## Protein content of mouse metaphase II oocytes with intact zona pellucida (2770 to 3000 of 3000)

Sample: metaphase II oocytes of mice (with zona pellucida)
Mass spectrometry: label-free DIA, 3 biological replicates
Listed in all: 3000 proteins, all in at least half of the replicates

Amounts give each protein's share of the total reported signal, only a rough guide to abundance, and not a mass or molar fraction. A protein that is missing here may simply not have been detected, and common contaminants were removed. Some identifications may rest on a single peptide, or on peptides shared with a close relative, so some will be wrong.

2770. Avl9 Late secretory pathway protein AVL9 homolog [9.7 ppm]
2771. Plekha3 Pleckstrin homology domain-containing family A member 3 [9.7 ppm]
2772. Rnf24 RING finger protein 24 [9.7 ppm]
2773. Cnpy2 Protein canopy homolog 2 [9.7 ppm]
2774. Patj InaD-like protein [9.7 ppm]
2775. Banf1 Barrier-to-autointegration factor [9.6 ppm]
2776. Ap3d1 AP-3 complex subunit delta-1 [9.6 ppm]
2777. Rabep2 Rab GTPase-binding effector protein 2 [9.6 ppm]
2778. Lap3 Cytosol aminopeptidase [9.6 ppm]
2779. Ntmt1 N-terminal Xaa-Pro-Lys N-methyltransferase 1 [9.5 ppm]
2780. Exosc2 Exosome complex component RRP4 [9.5 ppm]
2781. Sec14l2 SEC14-like protein 2 [9.5 ppm]
2782. Mycbp2 E3 ubiquitin-protein ligase MYCBP2 [9.4 ppm]
2783. Lamtor5 Ragulator complex protein LAMTOR5 [9.3 ppm]
2784. Ogfr Opioid growth factor receptor [9.2 ppm]
2785. Ormdl1/Ormdl2 ORM1-like protein 1 [9.2 ppm]
2786. Farp1 FERM, ARHGEF and pleckstrin domain-containing protein 1 [9.2 ppm]
2787. Qrich1 Transcriptional regulator QRICH1 [9.1 ppm]
2788. Talpid3 Protein TALPID3 [9.1 ppm]
2789. Tcf20 Transcription factor 20 [9 ppm]
2790. Snu13 NHP2-like protein 1 [9 ppm]
2791. Ppp2r2a Serine/threonine-protein phosphatase 2A 55 kDa regulatory subunit B alpha isoform [9 ppm]
2792. Tcl1b5 Protein TCL1B5 [9 ppm]
2793. Mccc2 Methylcrotonoyl-CoA carboxylase beta chain, mitochondrial [8.9 ppm]
2794. Slc23a2 Solute carrier family 23 member 2 [8.9 ppm]
2795. Ddx39a ATP-dependent RNA helicase DDX39A [8.9 ppm]
2796. Rab3a Ras-related protein Rab-3A [8.8 ppm]
2797. Gtf2h5 General transcription factor IIH subunit 5 [8.8 ppm]
2798. Cad Multifunctional protein CAD [8.8 ppm]
2799. Prep Prolyl endopeptidase [8.8 ppm]
2800. Pan3 PAN2-PAN3 deadenylation complex subunit Pan3 [8.7 ppm]
2801. Lgalsl2 Galectin-like protein 2 [8.7 ppm]
2802. Larp7 La-related protein 7 [8.7 ppm]
2803. Lrch4 Leucine-rich repeat and calponin homology domain-containing protein 4 [8.7 ppm]
2804. Gsn Gelsolin [8.5 ppm]
2805. Dnajc10 DnaJ homolog subfamily C member 10 [8.5 ppm]
2806. Pikfyve 1-phosphatidylinositol 3-phosphate 5-kinase [8.5 ppm]
2807. Osbpl9 Oxysterol-binding protein-related protein 9 [8.5 ppm]
2808. Trappc9 Trafficking protein particle complex subunit 9 [8.5 ppm]
2809. Mccc1 Methylcrotonoyl-CoA carboxylase subunit alpha, mitochondrial [8.5 ppm]
2810. Lgalsl Galectin-related protein [8.4 ppm]
2811. Them4 Acyl-coenzyme A thioesterase THEM4 [8.4 ppm]
2812. Ankle2 Ankyrin repeat and LEM domain-containing protein 2 [8.3 ppm]
2813. Fbxo3 F-box only protein 3 [8.2 ppm]
2814. Tiam1 Rho guanine nucleotide exchange factor TIAM1 [8.2 ppm]
2815. Sin3b Paired amphipathic helix protein Sin3b [8.1 ppm]
2816. Tsc22d1 TSC22 domain family protein 1 [8.1 ppm]
2817. Tra2b Transformer-2 protein homolog beta [8.1 ppm]
2818. Ago2 Protein argonaute-2 [8.1 ppm]
2819. Xrcc1 DNA repair protein XRCC1 [8 ppm]
2820. Pdcd6 Programmed cell death protein 6 [8 ppm]
2821. Clvs2 Clavesin-2 [8 ppm]
2822. Bcl2l1 Bcl-2-like protein 1 [8 ppm]
2823. Ddb2 DNA damage-binding protein 2 [8 ppm]
2824. Klhl8 Kelch-like protein 8 [8 ppm]
2825. Pde12 2',5'-phosphodiesterase 12 [7.9 ppm]
2826. Abcb9 ABC-type oligopeptide transporter ABCB9 [7.9 ppm]
2827. Nobox Homeobox protein NOBOX [7.9 ppm]
2828. Rbm39 RNA-binding protein 39 [7.8 ppm]
2829. Birc6 Dual E2 ubiquitin-conjugating enzyme/E3 ubiquitin-protein ligase BIRC6 [7.8 ppm]
2830. Exosc8 Exosome complex component RRP43 [7.8 ppm]
2831. Dicer1 Endoribonuclease Dicer [7.8 ppm]
2832. Ddx11 ATP-dependent DNA helicase DDX11 [7.7 ppm]
2833. Cks1b Cyclin-dependent kinases regulatory subunit 1 [7.7 ppm]
2834. Srp14 Signal recognition particle 14 kDa protein [7.6 ppm]
2835. Zzef1 Zinc finger ZZ-type and EF-hand domain-containing protein 1 [7.6 ppm]
2836. Piwil2 Piwi-like protein 2 [7.6 ppm]
2837. Actn3 Alpha-actinin-3 [7.6 ppm]
2838. Sf3b5 Splicing factor 3B subunit 5 [7.5 ppm]
2839. Capg Macrophage-capping protein [7.5 ppm]
2840. Aak1 AP2-associated protein kinase 1 [7.4 ppm]
2841. Tnpo3 Transportin-3 [7.4 ppm]
2842. Gmppb Mannose-1-phosphate guanylyltransferase catalytic subunit beta [7.4 ppm]
2843. Pip4p1 Type 1 phosphatidylinositol 4,5-bisphosphate 4-phosphatase [7.4 ppm]
2844. Tsc22d4 TSC22 domain family protein 4 [7.4 ppm]
2845. Ubqln2 Ubiquilin-2 [7.3 ppm]
2846. Sptlc1 Serine palmitoyltransferase 1 [7.3 ppm]
2847. Map3k5 Mitogen-activated protein kinase kinase kinase 5 [7.3 ppm]
2848. Enoph1 Enolase-phosphatase E1 [7.3 ppm]
2849. Ilf3 Interleukin enhancer-binding factor 3 [7.3 ppm]
2850. Herc2 E3 ubiquitin-protein ligase HERC2 [7.3 ppm]
2851. Marchf7 E3 ubiquitin-protein ligase MARCHF7 [7.2 ppm]
2852. Clpx ATP-dependent clpX-like chaperone, mitochondrial [7.2 ppm]
2853. Cluh Clustered mitochondria protein homolog [7.2 ppm]
2854. Cdc42bpb Serine/threonine-protein kinase MRCK beta [7.1 ppm]
2855. Fchsd1 F-BAR and double SH3 domains protein 1 [7.1 ppm]
2856. Stk3/Stk4 Serine/threonine-protein kinase 3 [7.1 ppm]
2857. Palld Palladin [7.1 ppm]
2858. Luc7l3 Luc7-like protein 3 [7.1 ppm]
2859. Aars2 Alanine--tRNA ligase, mitochondrial [7 ppm]
2860. Scyl2 SCY1-like protein 2 [6.9 ppm]
2861. Pik3cb Phosphatidylinositol 4,5-bisphosphate 3-kinase catalytic subunit beta isoform [6.9 ppm]
2862. Chp1 Calcineurin B homologous protein 1 [6.8 ppm]
2863. Tesk2 Dual specificity testis-specific protein kinase 2 [6.8 ppm]
2864. Rcn2 Reticulocalbin-2 [6.8 ppm]
2865. Selenoo Protein adenylyltransferase SelO, mitochondrial [6.7 ppm]
2866. Chmp3 Charged multivesicular body protein 3 [6.7 ppm]
2867. Poldip2 Polymerase delta-interacting protein 2 [6.4 ppm]
2868. Usp4 Ubiquitin carboxyl-terminal hydrolase 4 [6.3 ppm]
2869. Abcd1 ATP-binding cassette sub-family D member 1 [6.3 ppm]
2870. Serpinc1 Antithrombin-III [6.3 ppm]
2871. Supv3l1 ATP-dependent RNA helicase SUPV3L1, mitochondrial [6.3 ppm]
2872. Rnls Renalase [6.2 ppm]
2873. Armc8 Armadillo repeat-containing protein 8 [6.2 ppm]
2874. Vps52 Vacuolar protein sorting-associated protein 52 homolog [6.2 ppm]
2875. Bnc1 Zinc finger protein basonuclin-1 [6.1 ppm]
2876. Serpinb2 Plasminogen activator inhibitor 2, macrophage [6.1 ppm]
2877. Cyb561d2 Transmembrane reductase CYB561D2 [6.1 ppm]
2878. Rnf20 E3 ubiquitin-protein ligase BRE1A [6 ppm]
2879. Slc35f2 Solute carrier family 35 member F2 [6 ppm]
2880. Dtd2 D-aminoacyl-tRNA deacylase 2 [6 ppm]
2881. Isy1 Pre-mRNA-splicing factor ISY1 homolog [6 ppm]
2882. Slc7a6 Y+L amino acid transporter 2 [6 ppm]
2883. Raly RNA-binding protein Raly [5.9 ppm]
2884. Zfyve21 Zinc finger FYVE domain-containing protein 21 [5.9 ppm]
2885. Plcxd3 PI-PLC X domain-containing protein 3 [5.8 ppm]
2886. Mitd1 MIT domain-containing protein 1 [5.7 ppm]
2887. Agap3 Arf-GAP with GTPase, ANK repeat and PH domain-containing protein 3 [5.7 ppm]
2888. Clptm1l Lipid scramblase CLPTM1L [5.7 ppm]
2889. Cdk5rap3 CDK5 regulatory subunit-associated protein 3 [5.7 ppm]
2890. Fcsk L-fucose kinase [5.6 ppm]
2891. C3 Complement C3 [5.6 ppm]
2892. Pdk1 [Pyruvate dehydrogenase (acetyl-transferring)] kinase isozyme 1, mitochondrial [5.6 ppm]
2893. Timm13 Mitochondrial import inner membrane translocase subunit Tim13 [5.5 ppm]
2894. Lig4 DNA ligase 4 [5.5 ppm]
2895. Pcyox1l Prenylcysteine oxidase 1-like [5.5 ppm]
2896. Itm2b Integral membrane protein 2B [5.5 ppm]
2897. Mbtd1 MBT domain-containing protein 1 [5.4 ppm]
2898. Ceacam2 Cell adhesion molecule CEACAM2 [5.4 ppm]
2899. Dusp14 Dual specificity protein phosphatase 14 [5.4 ppm]
2900. Tmem33 Transmembrane protein 33 [5.3 ppm]
2901. Palm3 Paralemmin-3 [5.3 ppm]
2902. Resf1 Retroelement silencing factor 1 [5.3 ppm]
2903. Atg4b Cysteine protease ATG4B [5.3 ppm]
2904. Calr4 Calreticulin [5.3 ppm]
2905. Myo1e Unconventional myosin-Ie [5.2 ppm]
2906. Smg8 Nonsense-mediated mRNA decay factor SMG8 [5.2 ppm]
2907. Skic3 Superkiller complex protein 3 [5.1 ppm]
2908. Vps37c Vacuolar protein sorting-associated protein 37C [5.1 ppm]
2909. Ube2w Ubiquitin-conjugating enzyme E2 W [5 ppm]
2910. Basp1 Brain acid soluble protein 1 [4.8 ppm]
2911. Ampd3 AMP deaminase 3 [4.8 ppm]
2912. Fam118b Protein FAM118B [4.8 ppm]
2913. Abhd6 Monoacylglycerol lipase ABHD6 [4.7 ppm]
2914. Vps25 Vacuolar protein-sorting-associated protein 25 [4.7 ppm]
2915. Acin1 Apoptotic chromatin condensation inducer in the nucleus [4.7 ppm]
2916. Gas2l3 GAS2-like protein 3 [4.6 ppm]
2917. Wdsub1 WD repeat, SAM and U-box domain-containing protein 1 [4.6 ppm]
2918. Pak2 Serine/threonine-protein kinase PAK 2 [4.6 ppm]
2919. Ppm1g Protein phosphatase 1G [4.5 ppm]
2920. Gga1 ADP-ribosylation factor-binding protein GGA1 [4.5 ppm]
2921. Rhbdd1 Rhomboid-related protein 4 [4.5 ppm]
2922. Ubap2l Ubiquitin-associated protein 2-like [4.5 ppm]
2923. Pde6d Retinal rod rhodopsin-sensitive cGMP 3',5'-cyclic phosphodiesterase subunit delta [4.5 ppm]
2924. Alyref/Alyref2 THO complex subunit 4 [4.5 ppm]
2925. Med20 Mediator of RNA polymerase II transcription subunit 20 [4.4 ppm]
2926. Dctn4 Dynactin subunit 4 [4.4 ppm]
2927. Clip2 CAP-Gly domain-containing linker protein 2 [4.4 ppm]
2928. Mocs2 Molybdopterin synthase catalytic subunit [4.4 ppm]
2929. Vim Vimentin [4.4 ppm]
2930. Cep72 Centrosomal protein of 72 kDa [4.3 ppm]
2931. Lrrc8e Volume-regulated anion channel subunit LRRC8E [4.2 ppm]
2932. Otub2 Ubiquitin thioesterase OTUB2 [4.1 ppm]
2933. Mapkap1 Target of rapamycin complex 2 subunit MAPKAP1 [4 ppm]
2934. Efcab14 EF-hand calcium-binding domain-containing protein 14 [4 ppm]
2935. Agfg1 Arf-GAP domain and FG repeat-containing protein 1 [4 ppm]
2936. Abi2 Abl interactor 2 [3.8 ppm]
2937. Trim30c Tripartite motif-containing 30C [3.8 ppm]
2938. Sec61g Protein transport protein Sec61 subunit gamma [3.7 ppm]
2939. Elp2 Elongator complex protein 2 [3.7 ppm]
2940. Ccdc14 Coiled-coil domain-containing protein 14 [3.6 ppm]
2941. Q9CRC3 UPF0235 protein C15orf40 homolog [3.6 ppm]
2942. Gfm2 Ribosome-releasing factor 2, mitochondrial [3.6 ppm]
2943. Hsf2bp Heat shock factor 2-binding protein [3.6 ppm]
2944. Lancl2 LanC-like protein 2 [3.5 ppm]
2945. Tcl1b3 Protein TCL1B3 [3.5 ppm]
2946. Gimap5/Gimap3 GTPase IMAP family member 5 [3.5 ppm]
2947. F8a1 40-kDa huntingtin-associated protein [3.5 ppm]
2948. Synrg Synergin gamma [3.4 ppm]
2949. Tspan14 Tetraspanin-14 [3.4 ppm]
2950. Luc7l2 Putative RNA-binding protein Luc7-like 2 [3.4 ppm]
2951. Sdr9c7 Short-chain dehydrogenase/reductase family 9C member 7 [3.3 ppm]
2952. Gemin6 Gem-associated protein 6 [3.3 ppm]
2953. Psen1 Presenilin-1 [3.3 ppm]
2954. Cenph Centromere protein H [3.2 ppm]
2955. Usp24 Ubiquitin carboxyl-terminal hydrolase 24 [3.2 ppm]
2956. Sgo2a Shugoshin 2A [3.2 ppm]
2957. Dynlt1 Dynein light chain Tctex-type 1 [3.2 ppm]
2958. Vps53 Vacuolar protein sorting-associated protein 53 homolog [3.2 ppm]
2959. Wdtc1 WD and tetratricopeptide repeats protein 1 [3.2 ppm]
2960. Ndufb1 NADH dehydrogenase [ubiquinone] 1 beta subcomplex subunit 1 [3.1 ppm]
2961. Mlycd Malonyl-CoA decarboxylase, mitochondrial [3.1 ppm]
2962. Hspa14 Heat shock 70 kDa protein 14 [3.1 ppm]
2963. Cdkn1b Cyclin-dependent kinase inhibitor 1B [3.1 ppm]
2964. Nop58 Nucleolar protein 58 [3.1 ppm]
2965. Plbd1 Phospholipase B-like 1 [3 ppm]
2966. Stam2 Signal transducing adapter molecule 2 [3 ppm]
2967. Mix23 Protein MIX23 [3 ppm]
2968. Selenoi Ethanolaminephosphotransferase 1 [3 ppm]
2969. Dgat1 Diacylglycerol O-acyltransferase 1 [3 ppm]
2970. Mlst8 Target of rapamycin complex subunit LST8 [2.9 ppm]
2971. Tfip11 Tuftelin-interacting protein 11 [2.8 ppm]
2972. Paf1 RNA polymerase II-associated factor 1 homolog [2.8 ppm]
2973. Nup188 Nucleoporin NUP188 [2.7 ppm]
2974. Mmut Methylmalonyl-CoA mutase, mitochondrial [2.7 ppm]
2975. Gatad2a Transcriptional repressor p66 alpha [2.7 ppm]
2976. Btf3 Transcription factor BTF3 [2.7 ppm]
2977. Ranbp2 E3 SUMO-protein ligase RanBP2 [2.6 ppm]
2978. Mroh1 Maestro heat-like repeat-containing protein family member 1 [2.4 ppm]
2979. Tex2 Testis-expressed protein 2 [2.4 ppm]
2980. Crls1 Cardiolipin synthase (CMP-forming) [2.4 ppm]
2981. Cgas Cyclic GMP-AMP synthase [2.3 ppm]
2982. Taok2 Serine/threonine-protein kinase TAO2 [2.3 ppm]
2983. Ccdc47 PAT complex subunit CCDC47 [2.3 ppm]
2984. Akr1c20 Akr1c20 protein [2.2 ppm]
2985. Prpf40a Pre-mRNA-processing factor 40 homolog A [2.1 ppm]
2986. Ppp1r11 E3 ubiquitin-protein ligase PPP1R11 [2.1 ppm]
2987. Chaf1a Chromatin assembly factor 1 subunit A [2.1 ppm]
2988. Cdc42se2 CDC42 small effector protein 2 [2.1 ppm]
2989. Med31 Mediator of RNA polymerase II transcription subunit 31 [2 ppm]
2990. Lamtor2 Ragulator complex protein LAMTOR2 [1.9 ppm]
2991. Zfr Zinc finger RNA-binding protein [1.9 ppm]
2992. Sympk Symplekin [1.7 ppm]
2993. Pias1/Pias2 E3 SUMO-protein ligase PIAS1 [1.7 ppm]
2994. Gmppa Mannose-1-phosphate guanylyltransferase regulatory subunit alpha [1.6 ppm]
2995. Prkab2/Prkab1 5'-AMP-activated protein kinase subunit beta-2 [1.5 ppm]
2996. Minpp1 Multiple inositol polyphosphate phosphatase 1 [1.5 ppm]
2997. Gosr1 Golgi SNAP receptor complex member 1 [1.2 ppm]
2998. Setd3 Actin-histidine N-methyltransferase [0.91 ppm]
2999. Pde1b Dual specificity calcium/calmodulin-dependent 3',5'-cyclic nucleotide phosphodiesterase 1B [0.81 ppm]
3000. Cd82 CD82 antigen [0.61 ppm]